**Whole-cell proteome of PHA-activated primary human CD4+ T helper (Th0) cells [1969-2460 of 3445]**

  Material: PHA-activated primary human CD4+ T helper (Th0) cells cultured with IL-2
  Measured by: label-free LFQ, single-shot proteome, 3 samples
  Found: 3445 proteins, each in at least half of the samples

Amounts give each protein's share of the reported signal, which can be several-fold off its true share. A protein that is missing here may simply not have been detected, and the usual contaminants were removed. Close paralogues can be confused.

TNIP1 [Q15025]: 35 ppm; SUMF2 [Q8NBJ7]: 35 ppm; NUSAP1 [Q9BXS6]: 35 ppm; RFC1 [P35251]: 35 ppm; MT2A/MT1X/MT1G/… [P02795]: 35 ppm; KIF4A [O95239]: 35 ppm; PARN [O95453]: 35 ppm; NUP37 [Q8NFH4]: 35 ppm; HELLS [Q9NRZ9]: 35 ppm; NACC1 [Q96RE7]: 34 ppm; SFXN3 [Q9BWM7]: 34 ppm; SKIC3 [Q6PGP7]: 34 ppm; GIMAP8 [Q8ND71]: 34 ppm; NT5C [Q8TCD5]: 34 ppm; REXO2 [Q9Y3B8]: 34 ppm; ARFGEF1 [Q9Y6D6]: 34 ppm; SRSF11 [Q05519]: 34 ppm; AMPD2 [Q01433]: 34 ppm; DHRS7 [Q9Y394]: 34 ppm; TRAPPC4 [Q9Y296]: 34 ppm; NOC3L [Q8WTT2]: 34 ppm; PPBP [P02775]: 34 ppm; CTR9 [Q6PD62]: 34 ppm; CSNK2A2 [P19784]: 34 ppm; GALE [Q14376]: 34 ppm; RPS6KA1 [Q15418]: 34 ppm; MRPL37 [Q9BZE1]: 34 ppm; NAPG [Q99747]: 34 ppm; PPAT [Q06203]: 34 ppm; PTRH2 [Q9Y3E5]: 34 ppm.
ETFDH [Q16134]: 34 ppm; SLAMF1 [Q13291]: 34 ppm; ZC3H18 [Q86VM9]: 34 ppm; TSN [Q15631]: 33 ppm; DDX50 [Q9BQ39]: 33 ppm; PNPO [Q9NVS9]: 33 ppm; RDX [P35241]: 33 ppm; FN3KRP [Q9HA64]: 33 ppm; QDPR [P09417]: 33 ppm; ERLIN2 [O94905]: 33 ppm; PFKM [P08237]: 33 ppm; UBL5 [Q9BZL1]: 33 ppm; LRCH4 [O75427]: 33 ppm; CD81 [P60033]: 33 ppm; ZW10 [O43264]: 33 ppm; VPS13C [Q709C8]: 33 ppm; NDUFA2 [O43678]: 33 ppm; TTC1 [Q99614]: 33 ppm; MRPL1 [Q9BYD6]: 33 ppm; CNPY2 [F8VXJ7]: 33 ppm; AGT [P01019]: 33 ppm; GOLGB1 [Q14789]: 33 ppm; COPS5 [Q92905]: 33 ppm; DIABLO [Q9NR28]: 33 ppm; EXOC3 [O60645]: 33 ppm; POLR2I [P36954]: 33 ppm; TMEM214 [Q6NUQ4]: 33 ppm; KGD4 [P82909]: 33 ppm; PRKAR2A [P13861]: 33 ppm; SOS1/SOS2 [Q07889]: 33 ppm.
KIF22 [Q14807]: 32 ppm; EBP [Q15125]: 32 ppm; LAMTOR1 [Q6IAA8]: 32 ppm; MFAP1 [P55081]: 32 ppm; VTA1 [Q9NP79]: 32 ppm; CD99 [P14209]: 32 ppm; ERMP1 [Q7Z2K6]: 32 ppm; GNG5 [P63218]: 32 ppm; NUBP1 [P53384]: 32 ppm; NDUFA6 [P56556]: 32 ppm; WDR43 [Q15061]: 32 ppm; SYTL1 [Q8IYJ3]: 32 ppm; BTF3L4 [Q96K17]: 32 ppm; SIT1 [Q9Y3P8]: 32 ppm; ANKHD1 [Q8IWZ3]: 32 ppm; MRPL46 [Q9H2W6]: 32 ppm; SMAP1 [Q8IYB5]: 32 ppm; PPP3CB [P16298]: 32 ppm; DCTN3 [O75935]: 32 ppm; UBA5 [Q9GZZ9]: 31 ppm; PABPC4 [Q13310]: 31 ppm; NELFA [Q9H3P2]: 31 ppm; PTP4A2 [Q12974]: 31 ppm; TIMM50 [Q3ZCQ8]: 31 ppm; UBE2C [O00762]: 31 ppm; WDFY1 [Q8IWB7]: 31 ppm; TRRAP [Q9Y4A5]: 31 ppm; SH3GL1 [Q99961]: 31 ppm; EXOSC4 [Q9NPD3]: 31 ppm; STAMBP [O95630]: 31 ppm.
C11orf98 [E9PRG8]: 31 ppm, found in 2 of 3; MYDGF [Q969H8]: 31 ppm; PANK4 [Q9NVE7]: 31 ppm; TYMS [P04818]: 31 ppm; BABAM2 [Q9NXR7]: 31 ppm; MTX1 [Q13505]: 31 ppm; ZPR1 [O75312]: 31 ppm; CXCR4 [P61073]: 31 ppm; DCXR [Q7Z4W1]: 31 ppm; ACOT13 [Q9NPJ3]: 31 ppm; UQCRH [P07919]: 31 ppm; STAT5B [P51692]: 31 ppm; AHCTF1 [Q8WYP5]: 31 ppm; LAMP2 [P13473]: 31 ppm; PPME1 [Q9Y570]: 31 ppm; GLB1 [P16278]: 31 ppm; PHAX [Q9H814]: 31 ppm; APPL1 [Q9UKG1]: 31 ppm; MORF4L1 [Q9UBU8]: 31 ppm; RAP2C [Q9Y3L5]: 31 ppm; LZIC [Q8WZA0]: 31 ppm; ADNP [Q9H2P0]: 31 ppm; EXOSC8 [Q96B26]: 31 ppm; UTP18 [Q9Y5J1]: 30 ppm; CSTF1 [Q05048]: 30 ppm; TSPO [P30536]: 30 ppm; NUP188 [Q5SRE5]: 30 ppm; CIP2A [Q8TCG1]: 30 ppm; MYCBP2 [O75592]: 30 ppm; LUC7L [Q9NQ29]: 30 ppm.
SELENOH [Q8IZQ5]: 30 ppm; ETS1 [P14921]: 30 ppm; MRPL15 [Q9P015]: 30 ppm; AP2A2 [O94973]: 30 ppm; TKFC [Q3LXA3]: 30 ppm; PITHD1 [Q9GZP4]: 30 ppm; HDDC2 [Q7Z4H3]: 30 ppm; CEMIP2 [Q9UHN6]: 30 ppm; SDF2L1 [Q9HCN8]: 30 ppm; BRCC3 [P46736]: 30 ppm; MYO5A [Q9Y4I1]: 30 ppm; DDRGK1 [Q96HY6]: 30 ppm, found in 2 of 3; DERA [Q9Y315]: 30 ppm; IL4I1 [Q96RQ9]: 30 ppm; ARGLU1 [Q9NWB6]: 30 ppm; NUP88 [Q99567]: 30 ppm; MRPL27 [Q9P0M9]: 30 ppm; TSC22D4 [Q9Y3Q8]: 30 ppm; UQCR10 [Q9UDW1]: 30 ppm; SEPHS1 [P49903]: 30 ppm; TRIP13 [Q15645]: 30 ppm; NXF1 [Q9UBU9]: 30 ppm; PRKD2 [Q9BZL6]: 29 ppm; ZC3H14 [Q6PJT7]: 29 ppm; USP47 [Q96K76]: 29 ppm; CCS [O14618]: 29 ppm; PPCS [Q9HAB8]: 29 ppm; PDLIM5 [Q96HC4]: 29 ppm; VAT1 [Q99536]: 29 ppm; ADAM10 [O14672]: 29 ppm.
XRN1 [Q8IZH2]: 29 ppm; BMS1 [Q14692]: 29 ppm; GSN [P06396]: 29 ppm; DPF2 [Q92785]: 29 ppm; CYLD [Q9NQC7]: 29 ppm; UBASH3A [P57075]: 29 ppm; UBE2V2 [Q15819]: 29 ppm; RRP1 [P56182]: 29 ppm; SNX12 [Q9UMY4]: 29 ppm; RASGRP2 [Q7LDG7]: 29 ppm; PACS1 [Q6VY07]: 29 ppm; RASSF5 [Q8WWW0]: 29 ppm; PRKAA1 [Q13131]: 29 ppm; SLC35A4 [L0R6Q1]: 29 ppm; NCBP2 [P52298]: 29 ppm; TPX2 [Q9ULW0]: 29 ppm; CHMP1A [Q9HD42]: 29 ppm; GTF2B [Q00403]: 29 ppm; NOP14 [P78316]: 29 ppm; NUDCD1 [Q96RS6]: 29 ppm; NUBP2 [Q9Y5Y2]: 29 ppm; HYPK [Q9NX55]: 29 ppm; FAS [P25445]: 29 ppm; SEC24A [O95486]: 28 ppm; ATAD2 [Q6PL18]: 28 ppm; NUCKS1 [Q9H1E3]: 28 ppm; SDCBP [O00560]: 28 ppm; POLR2C [P19387]: 28 ppm; PFDN4 [Q9NQP4]: 28 ppm; MAPRE2 [Q15555]: 28 ppm.
STRBP [Q96SI9]: 28 ppm; OGA [O60502]: 28 ppm; TRNT1 [Q96Q11]: 28 ppm; MRPL9 [Q9BYD2]: 28 ppm; YY1/YY2 [P25490]: 28 ppm; GPD1L [Q8N335]: 28 ppm; UBL4A [P11441]: 28 ppm; EED [O75530]: 28 ppm; CYTH1 [Q15438]: 28 ppm; DNAJA3 [Q96EY1]: 28 ppm; PWP1 [Q13610]: 28 ppm; MCCC2 [Q9HCC0]: 28 ppm; FAM136A [Q96C01]: 28 ppm; BTAF1 [O14981]: 28 ppm; RBM26 [Q5T8P6]: 28 ppm; PCM1 [Q15154]: 28 ppm; PRAF2 [O60831]: 28 ppm; SDAD1 [Q9NVU7]: 28 ppm; ARHGAP9 [Q9BRR9]: 28 ppm; CCDC22 [O60826]: 28 ppm; HIKESHI [Q53FT3]: 28 ppm; THOC3 [Q96J01]: 28 ppm; DHX36 [Q9H2U1]: 28 ppm; NRBP1 [Q9UHY1]: 27 ppm; SBDS [Q9Y3A5]: 27 ppm; SERPING1 [P05155]: 27 ppm; CRNKL1 [Q9BZJ0]: 27 ppm; UTP14A [Q9BVJ6]: 27 ppm; H1-0 [P07305]: 27 ppm; FHOD1 [Q9Y613]: 27 ppm.
DIDO1 [Q9BTC0]: 27 ppm; MRPL43 [Q8N983]: 27 ppm; TERF2 [Q15554]: 27 ppm; CD40LG [P29965]: 27 ppm; MTM1 [Q13496]: 27 ppm; LIMK2 [P53671]: 27 ppm; CDK5RAP3 [Q96JB5]: 27 ppm; MRPS22 [P82650]: 27 ppm; MAGED2 [Q9UNF1]: 27 ppm; CHMP7 [Q8WUX9]: 27 ppm; MAP7D1 [Q3KQU3]: 27 ppm; WDHD1 [O75717]: 27 ppm; MRPS16 [Q9Y3D3]: 27 ppm; RBM42 [Q9BTD8]: 27 ppm; SNAPIN [O95295]: 27 ppm; NDUFC2/NDUFC2-KCTD14 [O95298]: 27 ppm; SLC4A1AP [Q9BWU0]: 27 ppm; CDK6 [Q00534]: 27 ppm; UBAP2 [Q5T6F2]: 27 ppm; WBP2 [Q969T9]: 27 ppm; PTCD1 [O75127]: 27 ppm; MYO1C [O00159]: 27 ppm; FBXO6 [Q9NRD1]: 27 ppm; UBE2G1 [P62253]: 27 ppm; NIPSNAP1 [Q9BPW8]: 27 ppm; DNAJC2 [Q99543]: 27 ppm; NDUFA12 [Q9UI09]: 27 ppm; RRS1 [Q15050]: 26 ppm; PRKCH [P24723]: 26 ppm; MRPS23 [Q9Y3D9]: 26 ppm.
NOC4L [Q9BVI4]: 26 ppm; BRI3BP/ARHGEF17 [Q8WY22]: 26 ppm; DYNLT1 [P63172]: 26 ppm; POLR2G [P62487]: 26 ppm; COA6 [Q5JTJ3]: 26 ppm; PRIM2 [P49643]: 26 ppm; THOC2 [Q8NI27]: 26 ppm; NRF1 [Q16656]: 26 ppm; EIF2B3 [Q9NR50]: 26 ppm; FUT8 [Q9BYC5]: 26 ppm; NFRKB [Q6P4R8]: 26 ppm; SCAF4 [O95104]: 26 ppm; CASP7 [P55210]: 26 ppm; MAPKAPK2 [P49137]: 26 ppm; CMAS [Q8NFW8]: 26 ppm; TACC3 [Q9Y6A5]: 26 ppm; STX4 [Q12846]: 26 ppm; HDDC3 [Q8N4P3]: 26 ppm; HDHD5 [Q9BXW7]: 26 ppm; LAMTOR2 [Q9Y2Q5]: 26 ppm; BDH1 [Q02338]: 26 ppm; PEA15 [Q15121]: 26 ppm; THOC1 [Q96FV9]: 26 ppm, found in 2 of 3; UFD1 [Q92890]: 26 ppm; TUBGCP2 [Q9BSJ2]: 26 ppm; TEX264 [Q9Y6I9]: 26 ppm; CCDC124 [Q96CT7]: 26 ppm; PIH1D1 [Q9NWS0]: 26 ppm; CLUH [O75153]: 26 ppm; THOC6 [Q86W42]: 26 ppm.
GABPA [Q06546]: 26 ppm; SMAD2 [Q15796]: 26 ppm; ABCF3 [Q9NUQ8]: 26 ppm; POP1 [Q99575]: 25 ppm; AURKB [Q96GD4]: 25 ppm; PRKRA [O75569]: 25 ppm; HSPBP1 [Q9NZL4]: 25 ppm; RBCK1 [Q9BYM8]: 25 ppm; HIBCH [Q6NVY1]: 25 ppm; THOC5 [Q13769]: 25 ppm; SCLY [Q96I15]: 25 ppm; DARS2 [Q6PI48]: 25 ppm; FAHD1 [Q6P587]: 25 ppm; CD28 [P10747]: 25 ppm; SCO1 [O75880]: 25 ppm; CD226 [Q15762]: 25 ppm; CASP8 [Q14790]: 25 ppm; ABRAXAS2 [Q15018]: 25 ppm; ASAH1 [Q13510]: 25 ppm; NIPSNAP3A [Q9UFN0]: 25 ppm; PAPOLA [P51003]: 25 ppm; TRMT6 [Q9UJA5]: 25 ppm; CARM1 [Q86X55]: 25 ppm; MOB3A [Q96BX8]: 25 ppm; TBK1 [Q9UHD2]: 25 ppm; PEX11B [O96011]: 25 ppm; DDX54 [Q8TDD1]: 25 ppm; POLD3 [Q15054]: 25 ppm; HDAC2 [Q92769]: 25 ppm; TXN2 [Q99757]: 25 ppm.
SUPT4H1 [P63272]: 25 ppm; STAT6 [P42226]: 25 ppm; INF2 [Q27J81]: 25 ppm; C4BPA [P04003]: 25 ppm; DENR [O43583]: 25 ppm; OTULIN [Q96BN8]: 25 ppm; DHX8 [Q14562]: 25 ppm; TNFRSF4 [P43489]: 25 ppm; ADRM1 [Q16186]: 24 ppm; SEC62 [Q99442]: 24 ppm; HPF1 [Q9NWY4]: 24 ppm; PAFAH1B2 [P68402]: 24 ppm; TK1 [P04183]: 24 ppm; KIF2C [Q99661]: 24 ppm; LIG3 [P49916]: 24 ppm; RRP15 [Q9Y3B9]: 24 ppm; INTS3 [Q68E01]: 24 ppm; NDE1 [Q9NXR1]: 24 ppm; TTC9C [Q8N5M4]: 24 ppm; RFTN1 [Q14699]: 24 ppm; SLC16A3 [O15427]: 24 ppm; POLE3 [Q9NRF9]: 24 ppm; IDH3G [P51553]: 24 ppm; PELO [Q9BRX2]: 24 ppm; CASP2 [P42575]: 24 ppm; IRF3 [Q14653]: 24 ppm; WASHC5 [Q12768]: 24 ppm; QTRT1 [Q9BXR0]: 24 ppm; RMDN1 [Q96DB5]: 24 ppm; PRKCD [Q05655]: 24 ppm.
MRPL38 [Q96DV4]: 24 ppm; SEC24D [O94855]: 24 ppm; CCZ1/CCZ1B [P86791]: 24 ppm; HMGN4 [O00479]: 24 ppm; CMTR1 [Q8N1G2]: 24 ppm; C11orf54 [Q9H0W9]: 24 ppm; BOP1 [Q14137]: 24 ppm; VAPB [O95292]: 24 ppm, found in 2 of 3; CCDC6 [Q16204]: 24 ppm; UBE2O [Q9C0C9]: 24 ppm; TRAT1 [Q6PIZ9]: 24 ppm; MRPS7 [Q9Y2R9]: 24 ppm; HIBADH [P31937]: 24 ppm; POLA1 [P09884]: 24 ppm; FRG1 [Q14331]: 24 ppm; TUBGCP3 [Q96CW5]: 24 ppm; FAM98A [Q8NCA5]: 24 ppm; IDI1 [Q13907]: 24 ppm; YKT6 [O15498]: 24 ppm; ALDH6A1 [Q02252]: 24 ppm; DHX38 [Q92620]: 24 ppm; LIME1 [A0A087WT39]: 24 ppm; HMGN1 [P05114]: 24 ppm; MGAT1 [P26572]: 24 ppm; DNAJC5 [Q9H3Z4]: 24 ppm; APOE [P02649]: 24 ppm; COX20 [Q5RI15]: 24 ppm; FADD [Q13158]: 23 ppm; RNASEH2A [O75792]: 23 ppm; CTDP1 [Q9Y5B0]: 23 ppm.
SMARCAD1 [Q9H4L7]: 23 ppm; RBM28 [Q9NW13]: 23 ppm; CORO1C [Q9ULV4]: 23 ppm; SUZ12 [Q15022]: 23 ppm; CUL5 [Q93034]: 23 ppm; AGO2 [Q9UKV8]: 23 ppm; SELPLG [Q14242]: 23 ppm; ABCB7 [O75027]: 23 ppm; GIGYF2 [Q6Y7W6]: 23 ppm; NOP10 [Q9NPE3]: 23 ppm; UBXN7 [O94888]: 23 ppm; ZNF22 [P17026]: 23 ppm; RUNX1 [Q01196]: 23 ppm; EFL1 [Q7Z2Z2]: 23 ppm; ELP3 [Q9H9T3]: 23 ppm; MAD2L1 [Q13257]: 23 ppm; TIMM8B [Q9Y5J9]: 23 ppm; EXOC4 [Q96A65]: 23 ppm; DNASE2 [O00115]: 23 ppm; ATP6V1H [Q9UI12]: 23 ppm; ARHGAP17 [Q68EM7]: 23 ppm; STAM2 [O75886]: 23 ppm; RRAS2 [P62070]: 23 ppm; PDK3 [Q15120]: 23 ppm; DDX41 [Q9UJV9]: 23 ppm; DUSP23 [Q9BVJ7]: 23 ppm; TMA16 [Q96EY4]: 23 ppm; TBL2 [Q9Y4P3]: 23 ppm; WDR46 [O15213]: 23 ppm; RPAP3 [Q9H6T3]: 23 ppm.
NCOA5 [Q9HCD5]: 23 ppm; SEC11C [Q9BY50]: 23 ppm; RNF113A [O15541]: 23 ppm; NUP58 [Q9BVL2]: 23 ppm; SH2D2A [Q9NP31]: 23 ppm; SNX9 [Q9Y5X1]: 23 ppm; UBE2T [Q9NPD8]: 23 ppm; RUNX3 [Q13761]: 23 ppm; GLRX5 [Q86SX6]: 22 ppm; PPP1R8 [Q12972]: 22 ppm; GUSB [P08236]: 22 ppm; LRCH3 [Q96II8]: 22 ppm; DDX20 [Q9UHI6]: 22 ppm; TMF1 [P82094]: 22 ppm; PRPF38B [Q5VTL8]: 22 ppm; ITGA2B [P08514]: 22 ppm; DDI2 [Q5TDH0]: 22 ppm; SMPD4 [Q9NXE4]: 22 ppm; PTGES2 [Q9H7Z7]: 22 ppm; TIMM8A [O60220]: 22 ppm; MRPS17 [Q9Y2R5]: 22 ppm; ANKFY1 [Q9P2R3]: 22 ppm; SP3 [Q02447]: 22 ppm; RING1 [Q06587]: 22 ppm; RHOT2 [Q8IXI1]: 22 ppm; ATG5 [Q9H1Y0]: 22 ppm; PLEKHF1 [Q96S99]: 22 ppm; TAF1L/TAF1 [Q8IZX4]: 22 ppm; PPP4R3A [Q6IN85]: 22 ppm; GTF3C5 [Q9Y5Q8]: 22 ppm.
ACSF3 [Q4G176]: 22 ppm; PPP4R1 [Q8TF05]: 22 ppm; POR [P16435]: 22 ppm; PI4KA [P42356]: 22 ppm; SSNA1 [O43805]: 22 ppm; STK38 [Q15208]: 22 ppm; MRPL53 [Q96EL3]: 22 ppm; RRP7A [Q9Y3A4]: 22 ppm; PUDP [Q08623]: 22 ppm; UBE3C [Q15386]: 22 ppm; IRF2BP2 [Q7Z5L9]: 22 ppm; KEAP1 [Q14145]: 22 ppm; RAB18 [Q9NP72]: 22 ppm; CEACAM1 [P13688]: 22 ppm; CAMK1D [Q8IU85]: 22 ppm; RCL1 [Q9Y2P8]: 22 ppm; EIPR1 [Q53HC9]: 22 ppm; LARP4 [Q71RC2]: 22 ppm; TRPV2 [Q9Y5S1]: 22 ppm; PRPSAP1 [Q14558]: 22 ppm; ZNF384 [Q8TF68]: 22 ppm; ASCC3 [Q8N3C0]: 22 ppm; WDR76 [Q9H967]: 22 ppm; ATG3 [Q9NT62]: 22 ppm; PPM1B [O75688]: 22 ppm; DCP1A [Q9NPI6]: 22 ppm; ITGAM [P11215]: 21 ppm; SCFD1 [Q8WVM8]: 21 ppm; PCID2 [Q5JVF3]: 21 ppm; HCCS [P53701]: 21 ppm.
ARHGEF7 [Q14155]: 21 ppm; PAIP1 [Q9H074]: 21 ppm; CCDC12 [Q8WUD4]: 21 ppm; KIFC1 [Q9BW19]: 21 ppm; LEMD3 [Q9Y2U8]: 21 ppm; RBM27 [Q9P2N5]: 21 ppm; RAB3GAP1 [Q15042]: 21 ppm; THOC7 [Q6I9Y2]: 21 ppm; LACTB [P83111]: 21 ppm; SPATS2L [Q9NUQ6]: 21 ppm; CASP10 [Q92851]: 21 ppm; SETD3 [Q86TU7]: 21 ppm; FAM114A2 [Q9NRY5]: 21 ppm; DCAF13 [Q9NV06]: 21 ppm; NIP7 [Q9Y221]: 21 ppm; NEMF [O60524]: 21 ppm; MAD1L1 [Q9Y6D9]: 21 ppm; HEXIM1 [O94992]: 21 ppm; ACADS [P16219]: 21 ppm; HLA-E [P13747]: 21 ppm; PPAN [Q9NQ55]: 21 ppm; TFIP11 [Q9UBB9]: 21 ppm; HLA-DQB1 [P01920]: 21 ppm; LAS1L [Q9Y4W2]: 21 ppm; LARP7 [Q4G0J3]: 21 ppm; UBR5 [O95071]: 21 ppm; TBCE [Q15813]: 21 ppm; SYF2 [O95926]: 21 ppm; NDC80 [O14777]: 21 ppm; DCTD [P32321]: 21 ppm.
UPF2 [Q9HAU5]: 21 ppm; SOAT1 [P35610]: 21 ppm; MRPS34 [P82930]: 21 ppm; MYH7/MYH6 [P12883]: 21 ppm; SPTLC2 [O15270]: 21 ppm; NDUFS5 [O43920]: 21 ppm; LEO1 [Q8WVC0]: 21 ppm; CDK9 [P50750]: 21 ppm; IVD [P26440]: 21 ppm; DDX52 [Q9Y2R4]: 21 ppm; HEXA [P06865]: 21 ppm; PSME3IP1 [Q9GZU8]: 21 ppm.